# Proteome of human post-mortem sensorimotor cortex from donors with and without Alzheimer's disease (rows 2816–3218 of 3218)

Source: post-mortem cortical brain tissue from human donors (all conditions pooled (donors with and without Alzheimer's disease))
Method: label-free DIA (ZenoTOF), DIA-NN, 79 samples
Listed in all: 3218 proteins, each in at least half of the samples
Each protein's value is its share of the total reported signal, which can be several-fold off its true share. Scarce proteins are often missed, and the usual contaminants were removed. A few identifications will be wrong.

IGLL5: 17 ppm, detected in 53 of 79; MIEN1: 17 ppm, detected in 41 of 79; CYB5A: 17 ppm, detected in 61 of 79; NCK1: 17 ppm, detected in 72 of 79; CPOX: 17 ppm, detected in 67 of 79; POLDIP2: 17 ppm, detected in 63 of 79; NEK7: 17 ppm, detected in 76 of 79; SLC39A10: 17 ppm, detected in 56 of 79; PTK2: 17 ppm, detected in 65 of 79; PBDC1: 17 ppm, detected in 72 of 79; CELF4: 17 ppm, detected in 68 of 79; CRYZL1: 17 ppm, detected in 72 of 79; METTL26: 17 ppm, detected in 60 of 79; UFC1: 17 ppm, detected in 62 of 79; BORCS7: 17 ppm, detected in 62 of 79; NUAK1: 17 ppm, detected in 67 of 79; CLVS1: 17 ppm, detected in 68 of 79.
MTDH: 17 ppm, detected in 61 of 79; KCNC3: 16 ppm, detected in 49 of 79; ARMC10: 16 ppm, detected in 68 of 79; PIK3R4: 16 ppm, detected in 74 of 79; LPP: 16 ppm, detected in 63 of 79; SPTA1: 16 ppm, detected in 61 of 79; PLEKHA2: 16 ppm, detected in 58 of 79; FMR1: 16 ppm, detected in 70 of 79; SERPINH1: 16 ppm, detected in 72 of 79; LSM2: 16 ppm, detected in 60 of 79; COMMD9: 16 ppm, detected in 59 of 79; PDE4D: 16 ppm, detected in 41 of 79; CYB5B: 16 ppm, detected in 64 of 79; YJEFN3: 16 ppm, detected in 53 of 79; TAX1BP1: 16 ppm, detected in 57 of 79; OTUD7B: 16 ppm, detected in 60 of 79; DCTN6: 16 ppm, detected in 52 of 79.
WIPF3: 16 ppm, detected in 50 of 79; PPAT: 16 ppm, detected in 50 of 79; EMC7: 16 ppm, detected in 58 of 79; NEMF: 16 ppm, detected in 70 of 79; NOMO3: 16 ppm, detected in 72 of 79; ACOT8: 16 ppm, detected in 61 of 79; SIRT3: 16 ppm, detected in 73 of 79; SUOX: 16 ppm, detected in 78 of 79; HECW2: 16 ppm, detected in 66 of 79; LYSMD1: 16 ppm, detected in 70 of 79; RABL2A: 16 ppm, detected in 53 of 79; MINDY1: 16 ppm, detected in 62 of 79; APOC3: 16 ppm, detected in 42 of 79; SPCS2: 16 ppm, detected in 51 of 79; ITPA: 16 ppm, detected in 73 of 79; RILPL1: 16 ppm, detected in 76 of 79; EIF1AX: 16 ppm, detected in 71 of 79.
DNAJC3: 16 ppm, detected in 40 of 79; MRPL38: 16 ppm, detected in 75 of 79; COQ7: 15 ppm, detected in 75 of 79; NELL2: 15 ppm, detected in 53 of 79; BCL2L2: 15 ppm, detected in 70 of 79; SPAG9: 15 ppm, detected in 63 of 79; TMED7: 15 ppm, detected in 63 of 79; MPST: 15 ppm, detected in 64 of 79; SNRPA1: 15 ppm, detected in 71 of 79; LDHD: 15 ppm, detected in 70 of 79; LZTS3: 15 ppm, detected in 55 of 79; GABRG2: 15 ppm, detected in 44 of 79; ENY2: 15 ppm, detected in 55 of 79; IRS2: 15 ppm, detected in 67 of 79; VPS41: 15 ppm, detected in 45 of 79; CHGA: 15 ppm, detected in 57 of 79; SMU1: 15 ppm, detected in 76 of 79.
IPO9: 15 ppm, detected in 68 of 79; YARS2: 15 ppm, detected in 63 of 79; IFIT1: 15 ppm, detected in 40 of 79; TTC9B: 15 ppm, detected in 56 of 79; CHM: 15 ppm, detected in 76 of 79; GUCY1A1: 15 ppm, detected in 65 of 79; CADPS2: 15 ppm, detected in 72 of 79; SMC3: 15 ppm, detected in 48 of 79; CDS2: 15 ppm, detected in 60 of 79; DOCK9: 15 ppm, detected in 42 of 79; NASP: 15 ppm, detected in 63 of 79; TNS3: 15 ppm, detected in 54 of 79; COMMD10: 15 ppm, detected in 68 of 79; PUM1: 15 ppm, detected in 47 of 79; MRPL9: 15 ppm, detected in 67 of 79; LIPE: 15 ppm, detected in 65 of 79; FCSK: 15 ppm, detected in 66 of 79.
PDPR: 14 ppm, detected in 48 of 79; SPON1: 14 ppm, detected in 43 of 79; AP3S2: 14 ppm, detected in 42 of 79; NRBP2: 14 ppm, detected in 72 of 79; SNRNP40: 14 ppm, detected in 69 of 79; MMAA: 14 ppm, detected in 61 of 79; MOCS2: 14 ppm, detected in 61 of 79; ETFRF1: 14 ppm, detected in 62 of 79; WASHC2C: 14 ppm, detected in 69 of 79; TMEM263: 14 ppm, detected in 65 of 79; RASGRF2: 14 ppm, detected in 56 of 79; IGLON5: 14 ppm, detected in 59 of 79; KCTD21: 14 ppm, detected in 65 of 79; EPB41: 14 ppm, detected in 54 of 79; ATP1B3: 14 ppm, detected in 49 of 79; SERBP1: 14 ppm, detected in 62 of 79; WASF2: 14 ppm, detected in 60 of 79.
DDX42: 14 ppm, detected in 53 of 79; ABCF1: 14 ppm, detected in 77 of 79; PRNP: 14 ppm, detected in 62 of 79; FBLL1: 14 ppm, detected in 62 of 79; MRPL48: 14 ppm, detected in 51 of 79; LRRC73: 14 ppm, detected in 70 of 79; MTOR: 14 ppm, detected in 59 of 79; SNAPIN: 14 ppm, detected in 59 of 79; DNAJC5: 14 ppm, detected in 49 of 79; COL14A1: 14 ppm, detected in 40 of 79; ARSB: 14 ppm, detected in 71 of 79; GPRC5B: 14 ppm, detected in 43 of 79; NTMT1: 14 ppm, detected in 69 of 79; DPP7: 14 ppm, detected in 44 of 79; PITPNC1: 14 ppm, detected in 64 of 79; PPP6C: 14 ppm, detected in 69 of 79; DTX3: 14 ppm, detected in 63 of 79.
MRRF: 14 ppm, detected in 68 of 79; DENND4B: 14 ppm, detected in 58 of 79; DMWD: 14 ppm, detected in 59 of 79; PARVA: 14 ppm, detected in 62 of 79; ADISSP: 14 ppm, detected in 49 of 79; EIF4G3: 14 ppm, detected in 67 of 79; SULT1A1: 13 ppm, detected in 52 of 79; CDK5RAP3: 13 ppm, detected in 67 of 79; TMX2: 13 ppm, detected in 45 of 79; THEM6: 13 ppm, detected in 48 of 79; JMJD7: 13 ppm, detected in 71 of 79; RDH11: 13 ppm, detected in 61 of 79; STK11: 13 ppm, detected in 64 of 79; RSL1D1: 13 ppm, detected in 60 of 79; LACTB: 13 ppm, detected in 57 of 79; REPS1: 13 ppm, detected in 63 of 79; PON2: 13 ppm, detected in 52 of 79.
CD99L2: 13 ppm, detected in 43 of 79; HNRNPLL: 13 ppm, detected in 53 of 79; SMC1A: 13 ppm, detected in 70 of 79; LSM1: 13 ppm, detected in 58 of 79; COL6A2: 13 ppm, detected in 45 of 79; OPLAH: 13 ppm, detected in 63 of 79; SNRPF: 13 ppm, detected in 41 of 79; RIT1: 13 ppm, detected in 40 of 79; GOLGA3: 13 ppm, detected in 64 of 79; APBA1: 13 ppm, detected in 58 of 79; ITIH5: 13 ppm, detected in 43 of 79; ZMPSTE24: 13 ppm, detected in 48 of 79; STIM1: 13 ppm, detected in 60 of 79; DDX23: 13 ppm, detected in 52 of 79; SPHK2: 13 ppm, detected in 73 of 79; C19orf12: 12 ppm, detected in 58 of 79; MRI1: 12 ppm, detected in 72 of 79.
ALDH18A1: 12 ppm, detected in 63 of 79; BCS1L: 12 ppm, detected in 47 of 79; NT5C1A: 12 ppm, detected in 63 of 79; WDR45B: 12 ppm, detected in 59 of 79; SMYD3: 12 ppm, detected in 69 of 79; GSDME: 12 ppm, detected in 46 of 79; PSD2: 12 ppm, detected in 46 of 79; MPRIP: 12 ppm, detected in 60 of 79; ZNF365: 12 ppm, detected in 44 of 79; PSD: 12 ppm, detected in 46 of 79; SLC4A1: 12 ppm, detected in 46 of 79; DHRS11: 12 ppm, detected in 54 of 79; HBS1L: 12 ppm, detected in 68 of 79; RBBP9: 12 ppm, detected in 53 of 79; EMC1: 12 ppm, detected in 65 of 79; SLC44A1: 12 ppm, detected in 49 of 79; MTX1: 12 ppm, detected in 49 of 79.
ELMO2: 12 ppm, detected in 66 of 79; SCRN3: 12 ppm, detected in 69 of 79; MRPS6: 12 ppm, detected in 49 of 79; NDUFAB1: 12 ppm, detected in 41 of 79; SCG5: 12 ppm, detected in 63 of 79; ALDH16A1: 12 ppm, detected in 65 of 79; TMEM65: 12 ppm, detected in 55 of 79; STARD7: 12 ppm, detected in 48 of 79; ABHD12: 12 ppm, detected in 44 of 79; KIF5A: 11 ppm, detected in 43 of 79; MRPS35: 11 ppm, detected in 55 of 79; NHLRC2: 11 ppm, detected in 63 of 79; CACNB3: 11 ppm, detected in 70 of 79; SEZ6L: 11 ppm, detected in 46 of 79; ACSF2: 11 ppm, detected in 52 of 79; RFTN1: 11 ppm, detected in 45 of 79; PSME3: 11 ppm, detected in 61 of 79.
HCFC1: 11 ppm, detected in 46 of 79; ATG5: 11 ppm, detected in 69 of 79; ITPKB: 11 ppm, detected in 56 of 79; PALS1: 11 ppm, detected in 65 of 79; IGHV3-74: 11 ppm, detected in 53 of 79; EIF5B: 11 ppm, detected in 56 of 79; DAAM1: 11 ppm, detected in 43 of 79; DLGAP4: 11 ppm, detected in 52 of 79; SNX32: 11 ppm, detected in 70 of 79; SHOC2: 11 ppm, detected in 47 of 79; PALLD: 11 ppm, detected in 53 of 79; CARS2: 11 ppm, detected in 52 of 79; TOP2B: 11 ppm, detected in 71 of 79; SLC30A3: 11 ppm, detected in 47 of 79; PTPRF: 11 ppm, detected in 50 of 79; SCRIB: 11 ppm, detected in 55 of 79; NT5DC1: 10 ppm, detected in 43 of 79.
CAPN5: 10 ppm, detected in 48 of 79; LSM6: 10 ppm, detected in 59 of 79; AKR1C2: 10 ppm, detected in 52 of 79; CMPK2: 10 ppm, detected in 62 of 79; MIX23: 10 ppm, detected in 59 of 79; TTC9: 10 ppm, detected in 76 of 79; UBE3C: 10 ppm, detected in 65 of 79; ECPAS: 10 ppm, detected in 66 of 79; COX20: 10 ppm, detected in 45 of 79; DTD1: 10 ppm, detected in 48 of 79; IGKV2-28: 10 ppm, detected in 43 of 79; SCN4B: 10 ppm, detected in 54 of 79; MBOAT7: 10 ppm, detected in 47 of 79; NPY: 10 ppm, detected in 43 of 79; RIN1: 10 ppm, detected in 56 of 79; EMD: 10 ppm, detected in 64 of 79; APOB: 10 ppm, detected in 69 of 79.
MTMR12: 10 ppm, detected in 46 of 79; STAMBPL1: 10 ppm, detected in 58 of 79; PFAS: 10 ppm, detected in 50 of 79; CACNA2D3: 10 ppm, detected in 57 of 79; DNAJA4: 9.9 ppm, detected in 53 of 79; GGPS1: 9.9 ppm, detected in 49 of 79; G3BP1: 9.9 ppm, detected in 55 of 79; PCBD2: 9.9 ppm, detected in 54 of 79; PTPRN2: 9.9 ppm, detected in 61 of 79; CCDC91: 9.9 ppm, detected in 55 of 79; TIGAR: 9.9 ppm, detected in 49 of 79; CDV3: 9.8 ppm, detected in 56 of 79; SERPINB1: 9.8 ppm, detected in 41 of 79; RANBP6: 9.8 ppm, detected in 55 of 79; EFR3B: 9.7 ppm, detected in 52 of 79; SPG7: 9.7 ppm, detected in 49 of 79; COL6A1: 9.7 ppm, detected in 54 of 79.
SMARCC2: 9.6 ppm, detected in 67 of 79; HNRNPUL1: 9.6 ppm, detected in 50 of 79; TMED9: 9.6 ppm, detected in 46 of 79; ARPC1B: 9.6 ppm, detected in 61 of 79; SNRPC: 9.5 ppm, detected in 50 of 79; BID: 9.5 ppm, detected in 47 of 79; TRIM32: 9.4 ppm, detected in 61 of 79; MRPL21: 9.4 ppm, detected in 52 of 79; NAPRT: 9.4 ppm, detected in 55 of 79; HS1BP3: 9.4 ppm, detected in 57 of 79; RAB3B: 9.4 ppm, detected in 51 of 79; MRPS18B: 9.4 ppm, detected in 55 of 79; MCRIP1: 9.3 ppm, detected in 44 of 79; CPPED1: 9.3 ppm, detected in 41 of 79; RAB31: 9.3 ppm, detected in 62 of 79; SUGP2: 9.3 ppm, detected in 57 of 79; PCBP3: 9.3 ppm, detected in 47 of 79.
SKIC2: 9.2 ppm, detected in 55 of 79; PISD: 9.1 ppm, detected in 49 of 79; SHPK: 9.1 ppm, detected in 50 of 79; COA7: 9.1 ppm, detected in 49 of 79; NUDT19: 9 ppm, detected in 47 of 79; SLC25A1: 9 ppm, detected in 44 of 79; MRPL43: 9 ppm, detected in 57 of 79; ATG2B: 9 ppm, detected in 70 of 79; ICAM1: 8.9 ppm, detected in 52 of 79; SON: 8.9 ppm, detected in 63 of 79; MDP1: 8.9 ppm, detected in 52 of 79; PCNP: 8.8 ppm, detected in 49 of 79; ABRAXAS2: 8.8 ppm, detected in 51 of 79; ARHGEF9: 8.8 ppm, detected in 40 of 79; TCF25: 8.7 ppm, detected in 45 of 79; MLYCD: 8.7 ppm, detected in 54 of 79; EGLN1: 8.7 ppm, detected in 47 of 79.
GSTZ1: 8.7 ppm, detected in 55 of 79; BTBD17: 8.7 ppm, detected in 40 of 79; PCDH7: 8.7 ppm, detected in 59 of 79; UAP1L1: 8.6 ppm, detected in 51 of 79; RBFOX3: 8.6 ppm, detected in 41 of 79; RANBP9: 8.6 ppm, detected in 57 of 79; COMMD7: 8.5 ppm, detected in 53 of 79; FN1: 8.5 ppm, detected in 41 of 79; PITPNM1: 8.5 ppm, detected in 62 of 79; GSS: 8.4 ppm, detected in 53 of 79; MRPL47: 8.4 ppm, detected in 65 of 79; EIF2B2: 8.4 ppm, detected in 54 of 79; ACSL1: 8.3 ppm, detected in 49 of 79; SLC7A5: 8.3 ppm, detected in 54 of 79; CHD4: 8.2 ppm, detected in 52 of 79; CDC5L: 8.1 ppm, detected in 56 of 79; CPNE8: 8 ppm, detected in 55 of 79.
MRPL17: 7.9 ppm, detected in 50 of 79; LARP6: 7.9 ppm, detected in 58 of 79; PHYHD1: 7.9 ppm, detected in 41 of 79; EVI5L: 7.8 ppm, detected in 40 of 79; ABCF3: 7.8 ppm, detected in 57 of 79; WDR91: 7.8 ppm, detected in 57 of 79; PRKAG2: 7.8 ppm, detected in 56 of 79; EIF2A: 7.8 ppm, detected in 68 of 79; UAP1: 7.8 ppm, detected in 49 of 79; AMDHD2: 7.7 ppm, detected in 47 of 79; ADGRG1: 7.7 ppm, detected in 57 of 79; MAST1: 7.7 ppm, detected in 61 of 79; RWDD1: 7.6 ppm, detected in 47 of 79; SCLY: 7.6 ppm, detected in 48 of 79; OXSM: 7.6 ppm, detected in 51 of 79; SLC27A1: 7.6 ppm, detected in 46 of 79; KDSR: 7.6 ppm, detected in 42 of 79.
TMEM33: 7.5 ppm, detected in 51 of 79; CETN2: 7.5 ppm, detected in 50 of 79; ITCH: 7.4 ppm, detected in 70 of 79; YES1: 7.4 ppm, detected in 49 of 79; PPP2R2C: 7.4 ppm, detected in 44 of 79; SPECC1: 7.2 ppm, detected in 48 of 79; SERPINI1: 7.2 ppm, detected in 45 of 79; SLC27A4: 7.2 ppm, detected in 44 of 79; MMS19: 7.2 ppm, detected in 66 of 79; MYO1B: 7.2 ppm, detected in 52 of 79; ELP1: 7.2 ppm, detected in 55 of 79; MRPS27: 7.2 ppm, detected in 52 of 79; RGS12: 7.1 ppm, detected in 54 of 79; CIAO3: 7.1 ppm, detected in 42 of 79; ABHD16A: 7.1 ppm, detected in 56 of 79; TECPR1: 7.1 ppm, detected in 40 of 79; FAM171B: 7.1 ppm, detected in 50 of 79.
GATC: 7.1 ppm, detected in 48 of 79; CSRP2: 7 ppm, detected in 44 of 79; VWA5A: 7 ppm, detected in 42 of 79; USP47: 6.9 ppm, detected in 61 of 79; SF1: 6.9 ppm, detected in 51 of 79; LAMA5: 6.9 ppm, detected in 45 of 79; TP53BP1: 6.8 ppm, detected in 41 of 79; VPS26C: 6.7 ppm, detected in 54 of 79; CCDC136: 6.7 ppm, detected in 44 of 79; ISYNA1: 6.7 ppm, detected in 55 of 79; RRM2B: 6.7 ppm, detected in 45 of 79; SMYD5: 6.6 ppm, detected in 53 of 79; DCPS: 6.6 ppm, detected in 56 of 79; LRRC20: 6.5 ppm, detected in 50 of 79; TRMT112: 6.5 ppm, detected in 44 of 79; CKAP4: 6.4 ppm, detected in 47 of 79; OSBPL8: 6.4 ppm, detected in 41 of 79.
STUM: 6.4 ppm, detected in 44 of 79; LAMA4: 6.4 ppm, detected in 50 of 79; REPS2: 6.4 ppm, detected in 42 of 79; PTPRS: 6.3 ppm, detected in 44 of 79; NRXN2: 6.3 ppm, detected in 44 of 79; RAB33B: 6.3 ppm, detected in 47 of 79; EPB41L4B: 6.2 ppm, detected in 42 of 79; AGPAT5: 5.9 ppm, detected in 41 of 79; EIF2B4: 5.9 ppm, detected in 58 of 79; EGFR: 5.9 ppm, detected in 45 of 79; ELP3: 5.9 ppm, detected in 63 of 79; RIMBP2: 5.8 ppm, detected in 42 of 79; ANKRD13D: 5.8 ppm, detected in 41 of 79; MAGED2: 5.7 ppm, detected in 61 of 79; GALE: 5.7 ppm, detected in 40 of 79; LUC7L2: 5.6 ppm, detected in 55 of 79; CHGB: 5.6 ppm, detected in 44 of 79.
RBMXL1: 5.5 ppm, detected in 47 of 79; CARMIL1: 5.5 ppm, detected in 47 of 79; ALS2: 5.5 ppm, detected in 46 of 79; MAP7D2: 5.4 ppm, detected in 50 of 79; RCC1: 5.3 ppm, detected in 44 of 79; GK: 5.3 ppm, detected in 52 of 79; KCMF1: 5.3 ppm, detected in 40 of 79; STARD10: 5.2 ppm, detected in 51 of 79; MAN2C1: 5.2 ppm, detected in 46 of 79; SELENOH: 5.2 ppm, detected in 47 of 79; SCYL2: 5.1 ppm, detected in 42 of 79; CLUH: 5 ppm, detected in 42 of 79; CCDC43: 5 ppm, detected in 44 of 79; BPGM: 5 ppm, detected in 42 of 79; CDC42BPA: 4.9 ppm, detected in 42 of 79; SF3A1: 4.9 ppm, detected in 48 of 79; ARFGEF3: 4.9 ppm, detected in 40 of 79.
PARS2: 4.9 ppm, detected in 41 of 79; PCSK1: 4.9 ppm, detected in 48 of 79; WASHC3: 4.9 ppm, detected in 47 of 79; JPT1: 4.9 ppm, detected in 43 of 79; KANK2: 4.8 ppm, detected in 53 of 79; PRMT8: 4.8 ppm, detected in 47 of 79; NDUFAF1: 4.8 ppm, detected in 45 of 79; OSBPL6: 4.7 ppm, detected in 55 of 79; PRPF6: 4.7 ppm, detected in 41 of 79; EIF2B5: 4.6 ppm, detected in 44 of 79; TMEM126A: 4.5 ppm, detected in 43 of 79; PLIN4: 4.4 ppm, detected in 40 of 79; RRBP1: 4.4 ppm, detected in 42 of 79; BZW2: 4.4 ppm, detected in 41 of 79; CDKL5: 4.4 ppm, detected in 41 of 79; PREX1: 4.4 ppm, detected in 40 of 79; TECPR2: 4.2 ppm, detected in 42 of 79.
MAEA: 4.1 ppm, detected in 46 of 79; OSCP1: 3.7 ppm, detected in 41 of 79; HECTD3: 3.7 ppm, detected in 44 of 79; NACAD: 3.7 ppm, detected in 47 of 79; DCX: 3.6 ppm, detected in 42 of 79; C2CD2: 3.2 ppm, detected in 43 of 79; RALBP1: 3.1 ppm, detected in 44 of 79; COMMD5: 2.7 ppm, detected in 41 of 79; HACE1: 2.7 ppm, detected in 44 of 79; ATL3: 2.6 ppm, detected in 43 of 79; IK: 2.5 ppm, detected in 42 of 79; DIS3L2: 2.5 ppm, detected in 45 of 79.